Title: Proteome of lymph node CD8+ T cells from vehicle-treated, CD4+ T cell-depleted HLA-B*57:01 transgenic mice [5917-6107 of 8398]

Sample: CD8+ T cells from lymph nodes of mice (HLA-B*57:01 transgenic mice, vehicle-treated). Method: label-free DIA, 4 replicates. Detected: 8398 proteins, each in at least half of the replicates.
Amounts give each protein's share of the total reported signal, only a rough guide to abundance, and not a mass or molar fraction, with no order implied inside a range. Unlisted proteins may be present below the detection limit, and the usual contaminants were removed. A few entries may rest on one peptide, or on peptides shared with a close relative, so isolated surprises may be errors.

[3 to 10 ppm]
symbol,name
Airim,AFG2-interacting ribosome maturation factor
Ak6,Adenylate kinase isoenzyme 6
Akip1,A-kinase-interacting protein 1
Akr1e2,"1,5-anhydro-D-fructose reductase"
Ankib1,Ankyrin repeat and IBR domain-containing protein 1
Ap4e1,AP-4 complex subunit epsilon-1
Apobr,Apolipoprotein B receptor
Apoh,Beta-2-glycoprotein 1
Appbp2,Amyloid protein-binding protein 2
Arap2,"Arf-GAP with Rho-GAP domain, ANK repeat and PH domain-containing protein 2"
Arxes1/Arxes2,Adipocyte-related X-chromosome expressed sequence 1
Asb3,Ankyrin repeat and SOCS box protein 3
Asns,Asparagine synthetase [glutamine-hydrolyzing]
Atf2,Cyclic AMP-dependent transcription factor ATF-2
Bap1,Ubiquitin carboxyl-terminal hydrolase BAP1
Bend3,BEN domain-containing protein 3
Bfar,Bifunctional apoptosis regulator
Bicral,BRD4-interacting chromatin-remodeling complex-associated protein-like
Bltp2,Bridge-like lipid transfer protein family member 2
Braf,Serine/threonine-protein kinase B-raf
C2cd2,C2 domain-containing protein 2
Calcoco1,Calcium-binding and coiled-coil domain-containing protein 1
Ccdc126,Coiled-coil domain-containing protein 126
Ccdc134,Coiled-coil domain-containing protein 134
Ccnd2,G1/S-specific cyclin-D2
Cd79a,B-cell antigen receptor complex-associated protein alpha chain
Cd79b,B-cell antigen receptor complex-associated protein beta chain
Cfap20,Cilia- and flagella-associated protein 20
Cfap298,Cilia- and flagella-associated protein 298
Chchd6,MICOS complex subunit Mic25
Chtf8,Chromosome transmission fidelity protein 8 homolog
Cip2a,Protein CIP2A
Cldnd1,Claudin domain-containing protein 1
Clip2,CAP-Gly domain-containing linker protein 2
Cnot4,CCR4-NOT transcription complex subunit 4
Coa5,Cytochrome c oxidase assembly factor 5
Cobll1,Cordon-bleu protein-like 1
Cox11,"Cytochrome c oxidase assembly protein COX11, mitochondrial"
Crybg3,Beta/gamma crystallin domain-containing protein 3
Ctnnd1,Catenin delta-1
Ctsg,Cathepsin G
Dhps,Deoxyhypusine synthase
Dhx40,Probable ATP-dependent RNA helicase DHX40
Dnajb6,DnaJ homolog subfamily B member 6
Dock5,Dedicator of cytokinesis protein 5
Dusp19,Dual specificity protein phosphatase 19
Dyrk2,Dual specificity tyrosine-phosphorylation-regulated kinase 2
Edem3,ER degradation-enhancing alpha-mannosidase-like protein 3
Eln,Elastin
Elovl1,Very long chain fatty acid elongase 1
Etfbkmt,Electron transfer flavoprotein beta subunit lysine methyltransferase
Etv3,ETS translocation variant 3
Fam151b,Protein FAM151B
Fam210b,"Protein FAM210B, mitochondrial"
Fbxo11,F-box only protein 11
Fcsk,L-fucose kinase
Fndc3a,Fibronectin type-III domain-containing protein 3A
Frs2,Fibroblast growth factor receptor substrate 2
Fut8,"Alpha-(1,6)-fucosyltransferase"
Gaa,Lysosomal alpha-glucosidase
Gimap6,GTPase IMAP family member 6
Glrx,Glutaredoxin-1
Golim4,Golgi integral membrane protein 4
Gon4l,GON-4-like protein
Gpbp1,Vasculin
Gpr108,Protein GPR108
Gpr132,Probable G-protein coupled receptor 132
Gpr171,G-protein coupled receptor 171
Gxylt1,Glucoside xylosyltransferase 1
H2-DMb1,"Class II histocompatibility antigen, M beta 1 chain"
Hace1,E3 ubiquitin-protein ligase HACE1
Hmces,Abasic site processing protein HMCES
Hook1,Protein Hook homolog 1
Hsbp1,Heat shock factor-binding protein 1
Hsh2d,Hematopoietic SH2 domain-containing protein
Incenp,Inner centromere protein
Iqsec1,IQ motif and SEC7 domain-containing protein 1
Jchain,Immunoglobulin J chain
Kdelr3,ER lumen protein-retaining receptor 3
Kiaa0319l,Dyslexia-associated protein KIAA0319-like protein
Kif2c,Kinesin-like protein KIF2C
Klc3,Kinesin light chain 3
Klhl42,Kelch-like protein 42
Kmt5b,Histone-lysine N-methyltransferase KMT5B
Lats2,Serine/threonine-protein kinase LATS2
Ldb1,LIM domain-binding protein 1
Lmtk2,Serine/threonine-protein kinase LMTK2
Map3k5,Mitogen-activated protein kinase kinase kinase 5
Mapkap1,Target of rapamycin complex 2 subunit MAPKAP1
Mbip,MAP3K12-binding inhibitory protein 1
Mbtps1,Membrane-bound transcription factor site-1 protease
Med13l,Mediator of RNA polymerase II transcription subunit 13-like
Med20,Mediator of RNA polymerase II transcription subunit 20
Med26,Mediator of RNA polymerase II transcription subunit 26
Med31,Mediator of RNA polymerase II transcription subunit 31
Mettl22,Methyltransferase-like protein 22
Mfsd5,Molybdate-anion transporter
Mical3,[F-actin]-monooxygenase MICAL3
Mllt3,Protein AF-9
Mrm2,"rRNA methyltransferase 2, mitochondrial"
Mrpl57,Large ribosomal subunit protein mL63
Msrb2,"Methionine-R-sulfoxide reductase B2, mitochondrial"
Mtfr2,Mitochondrial fission regulator 2
Mthfsd,Methenyltetrahydrofolate synthase domain-containing protein
Mus81,Structure-specific endonuclease subunit MUS81
Ndufaf6,"NADH dehydrogenase (ubiquinone) complex I, assembly factor 6"
Ndufb3,NADH dehydrogenase [ubiquinone] 1 beta subcomplex subunit 3
Nme7,Nucleoside diphosphate kinase homolog 7
Nmnat1,Nicotinamide/nicotinic acid mononucleotide adenylyltransferase 1
Nprl2,GATOR1 complex protein NPRL2
Nprl3,GATOR1 complex protein NPRL3
Nr2c1,Nuclear receptor subfamily 2 group C member 1
P01738,T-cell receptor alpha chain V region PHDS58
P03987,Ig gamma-3 chain C region
Pabir1,P2R1A-PPP2R2A-interacting phosphatase regulator 1
Pacc1,Proton-activated chloride channel
Pdcd1,Programmed cell death protein 1
Pdk2,"[Pyruvate dehydrogenase (acetyl-transferring)] kinase isozyme 2, mitochondrial"
Pex3,Peroxisomal biogenesis factor 3
Pfkfb4,"6-phosphofructo-2-kinase/fructose-2,6-bisphosphatase 4"
Phf21a,PHD finger protein 21A
Pigb,"GPI alpha-1,2-mannosyltransferase 3"
Pik3r5,Phosphoinositide 3-kinase regulatory subunit 5
Pip5k1c,Phosphatidylinositol 4-phosphate 5-kinase type-1 gamma
Pitpnm2,Membrane-associated phosphatidylinositol transfer protein 2
Pole2,DNA polymerase epsilon subunit 2
Polr2m,DNA-directed RNA polymerase II subunit GRINL1A
Polr3gl,DNA-directed RNA polymerase III subunit RPC7-like
Polrmt,"DNA-directed RNA polymerase, mitochondrial"
Ppfia2,Liprin-alpha-2
Prag1,Inactive tyrosine-protein kinase PRAG1
Prim2,DNA primase large subunit
Proser1,Proline and serine-rich protein 1
Q810N5,Uncharacterized protein C12orf60 homolog
Q8K039,Uncharacterized protein KIAA1143 homolog
Q9CQ90,Uncharacterized protein C9orf85 homolog
Rab3a,Ras-related protein Rab-3A
Rab3ip,Rab-3A-interacting protein
Rab4a,Ras-related protein Rab-4A
Rbm43,RNA-binding protein 43
Repin1,DNA-binding protein REPIN1
Rfx7,DNA-binding protein RFX7
Rfxap,Regulatory factor X-associated protein
Rnf145,RING finger protein 145
Rragb,Ras-related GTP-binding protein B
Rreb1,Ras-responsive element-binding protein 1
Rrm2,Ribonucleoside-diphosphate reductase subunit M2
Rwdd2b,RWD domain-containing protein 2B
Sfn,14-3-3 protein sigma
Slc26a2,Sulfate transporter
Smn1,Survival motor neuron protein
Snapc1,snRNA-activating protein complex subunit 1
Snapc4,snRNA-activating protein complex subunit 4
Snx10,Sorting nexin-10
Srp19,Signal recognition particle 19 kDa protein
St7,Suppressor of tumorigenicity 7 protein
Sugp2,SURP and G-patch domain-containing protein 2
Sys1,Protein SYS1 homolog
Tango6,Transport and Golgi organization protein 6 homolog
Tcf25,Ribosome quality control complex subunit TCF25
Tec,Tyrosine-protein kinase Tec
Thg1l,Probable tRNA(His) guanylyltransferase
Timm8a1,Mitochondrial import inner membrane translocase subunit Tim8 A
Tmem185a,Transmembrane protein 185A
Tmem39b,Transmembrane protein 39B
Tmem70,"Transmembrane protein 70, mitochondrial"
Tmem94,Transmembrane protein 94
Tmf1,TATA element modulatory factor
Tmod2,Tropomodulin-2
Tnrc6a,Trinucleotide repeat-containing gene 6A protein
Tpmt,Thiopurine S-methyltransferase
Trim35,E3 ubiquitin-protein ligase TRIM35
Triobp,TRIO and F-actin-binding protein
Trmt2b,tRNA (uracil-5-)-methyltransferase homolog B
Tsc22d2,TSC22 domain family protein 2
Tsen2,tRNA-splicing endonuclease subunit Sen2
Tti1,TELO2-interacting protein 1 homolog
Ubald1,UBA-like domain-containing protein 1
Ube2s,Ubiquitin-conjugating enzyme E2 S
Ugdh,UDP-glucose 6-dehydrogenase
Vamp8,Vesicle-associated membrane protein 8
Vcam1,Vascular cell adhesion protein 1
Wdfy4,WD repeat- and FYVE domain-containing protein 4
Zbtb14,Zinc finger and BTB domain-containing protein 14
Zdhhc21,Palmitoyltransferase ZDHHC21
Zfp36l2,mRNA decay activator protein ZFP36L2
Zfp809,Zinc finger protein 809
Znf318,Zinc finger protein 318
Znf326,DBIRD complex subunit ZNF326
Znf526,Zinc finger protein 526
Zswim8,Zinc finger SWIM domain-containing protein 8